MBOAT2, Membrane-bound glycerophospholipid O-acyltransferase 2, Homo sapiens [Q6ZWT7]

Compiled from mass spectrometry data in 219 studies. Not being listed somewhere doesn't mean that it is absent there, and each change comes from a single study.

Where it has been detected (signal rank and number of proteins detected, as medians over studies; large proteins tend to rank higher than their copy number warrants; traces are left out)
H441 cells | #1500 of 7600 (3 studies, 1000 to 2600)
blood | #1300 of 3400 (1 study)
infected red blood cells (Plasmodium falciparum with Homo sapiens) | #970 of 1900 (1 study)
platelets | #1400 of 3500 (4 studies, 610 to 1900)
SW1990 cells | #2300 of 7000 (1 study)
N/TERT-1 keratinocytes | #2400 of 6900 (1 study)
bronchial epithelial cells | #2000 of 4600 (2 studies, 1500 to 2500)
keratinocytes | #1800 of 3700 (2 studies, 1700 to 1900)
bronchial epithelial cells (Homo sapiens with Severe acute respiratory syndrome-related coronavirus) | #2300 of 5400 (1 study)
LNCaP cells | #2500 of 6300 (5 studies, 1200 to 2800)
low-density neutrophils | #1800 of 3200 (1 study)
Capan-2 cells | #2400 of 4900 (1 study)
occipital artery | #2200 of 4200 (1 study)
blood neutrophils | #2100 of 3800 (7 studies, 1500 to 2500)
craniopharyngioma | #2500 of 5300 (1 study)
prostate tumor orthograft (Homo sapiens with Mus musculus) | #1900 of 3000 (1 study)
bronchial epithelial cells (Homo sapiens with Severe acute respiratory syndrome coronavirus 2) | #2500 of 5400 (1 study)
pancreatic stroma | #2600 of 5300 (1 study)
IMR-90 cells | #3100 of 7500 (1 study)
fibroblasts | #3200 of 7600 (1 study)
VCaP cells | #2900 of 6300 (2 studies, 2000 to 3800)
MEG-01 cells | #3100 of 7300 (2 studies, 2400 to 3800)
HPAF-II cells | #2600 of 4900 (1 study)
OE33 cells | #2500 of 4600 (2 studies, 1900 to 3100)
Flp-In T-REx 293 cells | #3400 of 8300 (1 study)
peripheral blood mononuclear cells | #3000 of 6500 (2 studies, 2300 to 3800)
PC-3 cells | #3300 of 7500 (3 studies, 2500 to 5200)
neutrophils | #2200 of 3200 (3 studies, 1600 to 2900)
differentiated neurons | #2200 of 3200 (1 study)
brain | #3100 of 6300 (1 study)
temporal artery | #2600 of 4200 (1 study)
ARPE-19 cells | #3600 of 8300 (1 study)
limbal epithelial stem cells | #2600 of 4100 (1 study)
OV231 cells | #3500 of 7200 (1 study)
telencephalic organoids | #3200 of 5900 (1 study)
exocrine pancreas parenchyma | #3200 of 5900 (1 study)
HMC3 cells | #3800 of 8100 (2 studies, 3600 to 4000)
skin organoid epidermis | #3600 of 7100 (1 study)
T-REx-293 cells | #4100 of 8900 (1 study)
hepatic stellate cells | #3500 of 6400 (1 study)
neural progenitor cells | #3300 of 5700 (1 study)
PEO1 cells | #3500 of 6300 (1 study)
breast tumor | #3600 of 6700 (1 study)
A549 cells (Homo sapiens with Influenza A virus) | #4100 of 8600 (1 study)
cultured cancer cells | #4100 of 8300 (1 study)
AC16 cells | #3700 of 6500 (2 studies, 3100 to 4200)
bone marrow mesenchymal stem cells | #3800 of 7100 (1 study)
KG-1a cells | #3500 of 6000 (1 study)
HPAC cells | #3600 of 6100 (1 study)
cholangiocytes | #4000 of 7500 (1 study)
sperm | #3800 of 6800 (2 studies, 3200 to 4300)
BT-549 cells | #3900 of 7000 (1 study)
BE(2)-C cells | #4000 of 7400 (1 study)
glioblastoma | #4300 of 8300 (2 studies, 3900 to 4700)
medulloblastoma | #4300 of 8200 (1 study)
cerebral organoids | #4200 of 7800 (1 study)
osteosarcoma cells | #4000 of 7100 (1 study)
medulloblastoma tumor | #4400 of 8300 (1 study)
iPSC-derived astrocytes (Homo sapiens with JC polyomavirus) | #4200 of 7600 (1 study)
LGG275 astrocytoma cells | #3500 of 5300 (1 study)
retinal pigment epithelium | #4100 of 7100 (1 study)
osteoblasts | #4100 of 7100 (1 study)
double-positive cells | #3700 of 5800 (1 study)
HEK293T cells | #4300 of 7600 (6 studies, 3800 to 5700)
MDA-MB-468 cells | #4600 of 8800 (2 studies, 4000 to 5300)
neurons | #3700 of 5800 (1 study)
SW620 cells | #4400 of 7900 (1 study)
cerebral cortex | #3700 of 5500 (1 study)
SH-SY5Y cells | #4600 of 8400 (7 studies, 3800 to 5700)
HT-1080 cells | #4600 of 8500 (2 studies, 4100 to 5200)
iPSC-derived neurons | #4400 of 7600 (2 studies, 3800 to 4900)
SK-N-BE(2) cells | #3700 of 5600 (1 study)
Jurkat cells | #4000 of 6200 (1 study)
SK-N-BE(2) cells (Homo sapiens with Human alphaherpesvirus 3) | #3800 of 5600 (1 study)
K029A cells | #4100 of 6600 (1 study)
pancreatic islets | #4300 of 6900 (1 study)
AsPC-1 cells | #4200 of 6700 (1 study)
HEK293 cells | #4500 of 7700 (9 studies, middle half 3900 to 4900)
renal proximal tubular epithelial cells | #4100 of 6400 (1 study)
astrocytes (Homo sapiens with Severe acute respiratory syndrome coronavirus 2) | #3900 of 5600 (1 study)
astrocytes | #3900 of 5600 (1 study)
HAP1 cells | #4600 of 7900 (4 studies, 3300 to 6100)
NCI-H1568 cells | #4400 of 7200 (1 study)
glioma stem cells | #4800 of 8500 (2 studies, 3600 to 6100)
renal proximal tubular epithelial cells (Homo sapiens with BK polyomavirus) | #4200 of 6400 (1 study)
vertebra | #4000 of 5700 (1 study)
GAMG cells | #4300 of 6600 (1 study)
MCF7 cells | #4400 of 6900 (3 studies, 2900 to 6100)
SaOS-2 cells | #4500 of 7000 (1 study)
head and neck squamous cell carcinoma tumor | #5100 of 9200 (1 study)
MRC-5 cells (Homo sapiens with Simian adenovirus Y25 with Severe acute respiratory syndrome coronavirus 2) | #4100 of 5900 (1 study)
RCC4 cells | #4300 of 6300 (1 study)
iPSC-derived dopaminergic neurons | #5100 of 8800 (1 study)
lung | #5400 of 9800 (2 studies, 5200 to 5600)
pancreatic neuroendocrine neoplasm | #4600 of 7000 (1 study)
mesenchymal stem cells | #4300 of 6300 (1 study)
prostate cancer cells | #5000 of 8400 (2 studies, 4500 to 5600)
LNCaP AI cells | #4500 of 6700 (1 study)
placenta barrier model | #4600 of 7000 (1 study)
iPSC-derived neural cells | #5100 of 8300 (1 study)
organotypic epidermis | #4600 of 6700 (1 study)
valve interstitial cells | #4900 of 7600 (1 study)
giant cell tumor of bone cells | #4700 of 7000 (1 study)
BT-20 cells | #5100 of 8100 (1 study)
MFM223 and MDA-MB-231 cells | #4700 of 6900 (1 study)
SW480 cells | #5200 of 8500 (3 studies, 4600 to 5200)
RKO cells | #4800 of 7300 (1 study)
MCF10A cells | #4900 of 7300 (4 studies, 2500 to 5300)
K562 cells | #4900 of 7500 (5 studies, 3300 to 5200)
NCI-H1975 cells | #5100 of 7900 (1 study)
iPSC-derived endothelial cells | #4700 of 6700 (1 study)
induced neurons | #5000 of 7600 (3 studies, 3900 to 6000)
LPS141 cells | #5200 of 8200 (1 study)
MEL202 R625G-DEG cells | #5100 of 7900 (1 study)
T47D cells | #4800 of 6900 (1 study)
OVCAR-3 cells | #5000 of 7300 (1 study)
Merkel cell carcinoma xenograft tumor (Homo sapiens with Mus musculus) | #6000 of 11000 (1 study)
MDA-MB-231 cells | #4900 of 7000 (1 study)
COR-L24 cells | #5400 of 8500 (1 study)
U2OS cells | #5100 of 7600 (3 studies, 4800 to 6400)
A-498 cells | #5100 of 7400 (1 study)
kidney tubular epithelial cells | #5800 of 9200 (1 study)
ovarian tumor | #5700 of 8900 (1 study)
iPSC-derived cardiomyocytes | #5600 of 8500 (2 studies, 3800 to 7400)
SEM cells | #5500 of 8100 (1 study)
A549 cells | #5500 of 8100 (3 studies, 3600 to 6000)
TT cells | #5500 of 8100 (1 study)
SU.86.86 cells | #5500 of 7900 (1 study)
HEK293 Flp-In cells | #5700 of 8400 (1 study)
PSN1 cells | #6200 of 8900 (1 study)
LS180 cells | #6800 of 11000 (1 study)
1321N1 cells | #6900 of 11000 (1 study)
colorectal tumor | #6900 of 10000 (1 study)

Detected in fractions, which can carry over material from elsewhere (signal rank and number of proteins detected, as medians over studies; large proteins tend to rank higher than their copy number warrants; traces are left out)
brain white matter, myelin | #360 of 4600 (1 study)
SK-BR-3 cells, membranes | #600 of 2500 (1 study)
HEK293T cells, REEP5-positive ER membrane vesicles | #920 of 3700 (1 study)
SHEP21N cells, membranes | #930 of 3200 (1 study)

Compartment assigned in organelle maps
endoplasmic reticulum | Flp-In 293 cells, MRC-5 cells, U2OS cells, HEK293 cells, iNeurons
endoplasmic reticulum, including peroxisome | HCC827 cells, NCI-H322 cells

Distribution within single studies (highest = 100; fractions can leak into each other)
pleura cancer cell lines 100, upper aerodigestive tract cancer cell lines 63, thyroid cancer cells 57, prostate cancer cell lines 50, down to haematopoietic and lymphoid cancer cell lines 12
SK-BR-3 cells 100, BT-549 cells 72, HCC1954 cells 70, HCC1187 cells 69, down to MCF7 cells 39
HCC1419 cells 100, MDA-MB-157 cells 53, SUM149PT cells 51, BT-20 cells 51, down to CAL-51 cells 15
SUM185PE cells 100, MDA-MB-453 cells 61, MDA-MB-468 cells 49, BT-549 cells 39, down to HCC2157 cells 23
ALL-SIL cells 100, COG-LL-332h cells 62, CCRF-HSB-2 cells 46, NALL-1 cells 40, down to LC4-1 cells 5
SK-BR-3 cells membranes 100
SW1990 cells 100, HPAC cells 41, AsPC-1 cells 29, Panc 10.05 cells 20, down to MIA PaCa-2 cells 1
LNCaP cells 100, Jurkat cells 38, GAMG cells 31, U2OS cells 21, down to K562 cells 3
fractions of HEK293T cells: REEP5-positive ER membrane vesicles 100, microsomes 14, whole 4
fractions of HEK293T cells: SEC61b-positive ER membrane vesicles 100, microsomes 11, whole 4

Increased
cortical organoids (IDMA medium) vs undifferentiated iPSCs [10-week cortical organoids differentiated from human induced pluripotent stem cells vs human induced pluripotent stem cells (UCLiOO017-A-1 line)]: quantified only in IDMA organoid (n=3)
cortical organoids (BrainPhys medium) vs undifferentiated iPSCs [10-week cortical organoids differentiated from human induced pluripotent stem cells vs human induced pluripotent stem cells (UCLiOO017-A-1 line)]: quantified only in BrainPhys organoid (n=3)
30 days of differentiation vs undifferentiated stem cells [human neocortex-derived neuroepithelial stem cell cultures]: 1.6x (n=3)
120 days of differentiation vs undifferentiated stem cells [human neocortex-derived neuroepithelial stem cell cultures]: 1.7x (n=2)
embryoid body differentiation vs undifferentiated stem cells [embryoid bodies differentiated from human HS980 embryonic stem cells vs human HS980 embryonic stem cells]: 1.3x (n=3)
chronic heat stress 39 °C for 4 days vs 37 °C, Hsp90α knockout [human HEK293T cells]: 1.8x (n=3)
chronic heat stress 39 °C for 4 days vs 37 °C, Hsp90β knockout [human HEK293T cells]: 1.5x (n=3)
14 days on 3D PDMS scaffolds vs day 0 [CD34-positive hematopoietic stem cells from mobilized peripheral blood of healthy donors, expanded in vitro]: 1.9x (n=4)
day 1 vs day 0 of neuronal differentiation [H9 human embryonic stem cells differentiating into induced neurons by NGN2 induction]: 1.9x (n=2)
day 2 vs day 0 of neuronal differentiation [H9 human embryonic stem cells differentiating into induced neurons by NGN2 induction]: 3.2x (n=2)
day 4 vs day 0 of neuronal differentiation [H9 human embryonic stem cells differentiating into induced neurons by NGN2 induction]: 3.4x (n=2)
day 6 vs day 0 of neuronal differentiation [H9 human embryonic stem cells differentiating into induced neurons by NGN2 induction]: 4x (n=2); this study has 7 more such comparisons
day 7 of neuronal induction vs undifferentiated iPSCs [human iPSC-derived cells carrying doxycycline-inducible NGN2, cultured feeder-free]: 3.2x (n=3)
day 14 of neuronal induction vs undifferentiated iPSCs [human iPSC-derived cells carrying doxycycline-inducible NGN2, cultured feeder-free]: 3.5x (n=3)
day 17 of differentiation vs day 0 [human induced pluripotent stem cells differentiated into keratinocytes in culture]: 4.3x (n=5)
day 4 of differentiation vs day 0 iPSCs [human Ff-I01 iPSCs differentiated into hepatocyte-like cells in 2D culture]: 1.9x (n=2)
day 7 of differentiation vs day 0 iPSCs [human Ff-I01 iPSCs differentiated into hepatocyte-like cells in 2D culture]: 2.9x (n=3)
day 9 of differentiation vs day 0 iPSCs [human Ff-I01 iPSCs differentiated into hepatocyte-like cells in 2D culture]: 3.5x (n=3)
day 11 of differentiation vs day 0 iPSCs [human Ff-I01 iPSCs differentiated into hepatocyte-like cells in 2D culture]: 3.1x (n=3)
day 13 of differentiation vs day 0 iPSCs [human Ff-I01 iPSCs differentiated into hepatocyte-like cells in 2D culture]: 2.4x (n=3)
PMA vs untreated, in SNORD91A-inactivated cells [human K562 cells with SNORD91A gene inactivated]: 1.6x (n=4)
LNCaP prostate cancer cells vs benign RWPE-1 cells, both in MEM [human LNCaP prostate cancer cells vs human RWPE-1 benign prostate epithelial cells]: 4.9x (n=3)
10 nM R1881 vs ethanol vehicle [human LNCaP cells grown in charcoal-stripped serum medium]: 3.7x (n=3)
TGF-β1 vs untreated [human LX-2 hepatic stellate cell line lysates]: 1.8x (n=6)
doxycycline-induced expanded PABPN1 (Ala16) vs vehicle [cytosolic fraction of human MB135 myoblasts with inducible PABPN1 Ala16]: 1.5x (n=3)
TGF-β1 (10 days) vs untreated [human MCF10A cells]: 1.9x (n=2)
long-term estrogen-deprived (LTED) vs parental, both serum-starved and unstimulated [human MCF7 breast cancer cells]: 4.9x (n=3)
tamoxifen-resistant (TAMR) vs parental, both serum-starved and unstimulated [human MCF7 breast cancer cells]: 4.6x (n=3)
long-term estrogen-deprived (LTED) cells in their own estrogen-free medium vs parental cells in normal medium [human MCF7 breast cancer cells]: 5x (n=3)
tamoxifen-resistant (TAMR) cells with 4-hydroxytamoxifen vs parental cells in normal medium [human MCF7 breast cancer cells]: 4.8x (n=3)
long-term estrogen deprivation vs parental regular medium [human MCF7 breast cancer cells]: 3.7x (n=3)
RMC-7977 (168 h) vs DMSO [human PANC-1 pancreatic cancer cells]: 1.5x (n=3)
5 uM brequinar (24 h) vs DMSO [human PaTu-8988T pancreatic cancer cells]: 1.3x (n=3)
day 8 vs day 0 of neuronal induction, 2D culture [human ReNcell neural stem cells differentiated into neurons]: 1.6x (n=2)
day 18 vs day 0 of neuronal induction, 2D culture [human ReNcell neural stem cells differentiated into neurons]: 1.5x (n=2)
palbociclib 6 days vs 2 days [human RPE1 cells arrested in G1 with palbociclib]: 1.3x (n=3)
palbociclib alone (enlarged) vs palbociclib plus Torin1 for 6 days [human RPE1 cells arrested in G1 with palbociclib]: 1.8x (n=3)
enlarged cells vs contact-inhibited cells, both in palbociclib for 6 days [human RPE1 cells arrested in G1 with palbociclib]: 1.4x (n=3)
FT671 vs DMSO, undifferentiated [human SH-SY5Y neuroblastoma cells]: 2.8x (n=3)
retinoic acid in 10% FBS for 6 days vs undifferentiated [human SH-SY5Y neuroblastoma cells]: 3.2x (n=3)
retinoic acid in 3% FBS for 6 days vs undifferentiated [human SH-SY5Y neuroblastoma cells]: 4.2x (n=3)
hypoxia vs normoxia, both at pH 7.4 [human SW1222 colorectal cancer cells]: 2.5x (n=3)
hypoxia vs normoxia, both at pH 6.4 [human SW1222 colorectal cancer cells]: 3.5x (n=3)
acidic pH 6.4 vs pH 7.4, both in hypoxia [human SW1222 colorectal cancer cells]: 2x (n=3)
MVA infection (12 h) vs mock-infected (12 h) [PMA-differentiated human THP-1 macrophages]: 1.5x (n=2)
2% DMSO vs N2B27 medium without DMSO [human naive pluripotent stem cells differentiated in 2D culture toward trophectoderm]: 2.6x
BAP1 overexpression vs control [trophoblast organoids derived from human trophoblast stem cells]: 2.3x (n=3)
EL133 vs Bardoxolone [human U2OS cells]: 1.5x (n=4)
1 nM R1881 for 14 h vs DMSO [human VCaP prostate cancer cells after 2 days in hormone-deprived medium]: 2.2x (n=3)
1 nM R1881 for 28 h vs DMSO [human VCaP prostate cancer cells after 2 days in hormone-deprived medium]: 2.4x (n=3)

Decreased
DZNep vs vehicle, SARS-CoV infected [primary normal human bronchial epithelial cells (NHBE) grown in culture]: 1.5x (n=6)
Torin vs DMSO [cultured human cells (FamC set)]: 1.4x (n=4)
FBL knockdown vs scrambled control, 48 h [cultured human cells]: 1.3x (n=3)
FBL knockdown vs scrambled control, 96 h [cultured human cells]: 1.5x (n=3)
gefitinib-resistant HCC827/GR vs parental HCC827 [human HCC827 lung adenocarcinoma cells]: 3x (n=3)
COX6B1 knockout vs wild type [human HEK293 cells]: 1.6x (n=3)
iPSC 201B7 vs parental dermal fibroblasts [human induced pluripotent stem cells 201B7 vs human dermal fibroblasts HDF1388 in culture]: 4.8x (n=3)
passage 0 vs day 17 of differentiation [human induced pluripotent stem cells differentiated into keratinocytes in culture]: 1.9x (n=5)
chronic BRAF-inhibitor resistant vs parental, both DMSO-treated [human K029A melanoma cells]: 1.9x (n=3)
MYLIP knockdown vs non-targeting control [lysosomes isolated by Lyso-IP from human K562 CRISPRi cells (total lysosomal extract)]: 1.3x (n=3)
differentiation day 3 (72 h) vs proliferating myoblasts (day -1) [immortalized human KM155C25 skeletal muscle satellite cells]: 1.3x (n=3)
differentiation day 4 (96 h) vs proliferating myoblasts (day -1) [immortalized human KM155C25 skeletal muscle satellite cells]: 1.5x (n=3)
day 10 vs day 1 of differentiation, without IGF1 [primary human myotubes differentiated in culture from skeletal muscle myoblasts in serum-free medium]: quantified only in -IGF1 day 1 (n=4)
day 10 vs day 1 of differentiation, with IGF1 [primary human myotubes differentiated in culture from skeletal muscle myoblasts in serum-free medium]: 3.8x (n=4)
radioresistant OE33R vs parental radiosensitive OE33P [human OE33 oesophageal adenocarcinoma cells]: 1.7x (n=4)
castration-resistant VCaP-CR vs hormone-naive VCaP tumours [orthotopic tumours from human VCaP prostate cancer cells grown in the prostate of male nude mice]: 7.7x (n=3)
rosiglitazone vs DMSO (8 days) [in vitro differentiated human SGBS adipocytes]: 1.9x (n=3)
10 µM TBBPS vs DMSO (8 days) [in vitro differentiated human SGBS adipocytes]: 1.6x (n=4)
10 µM TCBPS vs DMSO (8 days) [in vitro differentiated human SGBS adipocytes]: 1.6x (n=4)
Bardoxolone vs DMSO [human U2OS cells]: 1.6x (n=4)

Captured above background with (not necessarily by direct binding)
wild-type envelope pull-down vs control pull-down [anti-FLAG pull-downs from human HaCaT keratinocytes expressing FLAG-tagged dengue virus envelope protein]: 5.1x (n=3)
E273T envelope pull-down vs control pull-down [anti-FLAG pull-downs from human HaCaT keratinocytes expressing FLAG-tagged dengue virus envelope protein]: 6.6x (n=3)
GPER1-APEX2 proximity labelling vs APEX2-NES control [streptavidin pull-downs of biotinylated proteins from human HEK293T cells transiently expressing APEX2 fusion proteins]: 2.8x (n=3)
ER-tag anti-HA IP vs control-tag IP [human HEK293T cells expressing EMC3-mScarlet epitope-tag constructs]: quantified only in ER IP (n=3)
TurboID-TMEM120A vs TurboID-NES [streptavidin pull-downs from ER membrane fractions of human HEK293T cells treated with oleic acid]: 4.7x (n=3)
HILPDA-TurboID pull-down vs NES-TurboID pull-down [streptavidin pull-downs from human RCC4 clear cell renal carcinoma cells expressing TurboID fusions]: quantified only in HILPDA bait (n=2)
NS4A BioID vs negative control [BioID proximity-labelled proteins from human T-REx HEK293 cells]: quantified only in NS4A (n=4)

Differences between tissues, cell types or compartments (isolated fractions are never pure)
density fraction 4 (endo-lysosomal-enriched EVs) vs fraction 1 (plasma membrane-enriched EVs) [extracellular vesicles isolated by density gradient from postmortem brain tissue of individuals with Alzheimer's disease]: 2.1x higher (n=8)
density fraction 7 (mitochondria-enriched EVs) vs fraction 4 (endo-lysosomal-enriched EVs) [extracellular vesicles isolated by density gradient from postmortem brain tissue of individuals with Alzheimer's disease]: 2.2x higher (n=8)
isolated cerebral vessels vs bulk cortical tissue [cortical brain tissue of healthy adult humans]: 3.1x higher (n=4)
hepatic stellate cells vs hepatocytes [Homo sapiens]: quantified only in Stellate cells (n=3)

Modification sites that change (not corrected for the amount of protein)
S483 phosphorylation (Q6ZWT7): kinase-dead DYRK1A(K188R)-SFB vs wild-type DYRK1A-SFB overexpression [human RPE-1 retinal pigment epithelial cells]: 2.2x higher (n=4)
S497 phosphorylation (Q6ZWT7): vvDD-IL2 vaccinia virus infection vs mock [human PANC-1 pancreatic carcinoma cells]: 1.4x higher (n=4)
T474 phosphorylation (Q6ZWT7): 10% serum (10 min) vs untreated [human HaCaT cells]: 11x higher (n=4)
T474 phosphorylation (Q6ZWT7): vvDD-IL2 vaccinia virus infection vs mock [human PANC-1 pancreatic carcinoma cells]: 1.3x lower (n=4)
T474 phosphorylation (Q6ZWT7): copanlisib (24 h) vs vehicle control (24 h) [human pancreatic ductal adenocarcinoma cells]: 2.6x lower (n=3)
T474 phosphorylation (Q6ZWT7): copanlisib plus subasumstat (24 h) vs vehicle control (24 h) [human pancreatic ductal adenocarcinoma cells]: 2.6x lower (n=3)
T474 phosphorylation (Q6ZWT7): okadaic acid vs untreated [human retinal pigment epithelial cells]: 1.5x lower (n=3)
T474 phosphorylation (Q6ZWT7): DYRK1A(WT)-SFB overexpression vs parental [human RPE-1 retinal pigment epithelial cells]: 2x higher (n=4)
T474 phosphorylation (Q6ZWT7): kinase-dead DYRK1A(K188R)-SFB vs wild-type DYRK1A-SFB overexpression [human RPE-1 retinal pigment epithelial cells]: 1.8x lower (n=4)
T474 phosphorylation (Q6ZWT7): hypoxia and glucose deprivation vs normoxia and glucose-replete [human T24 bladder cancer cells]: 2.5x higher (n=3)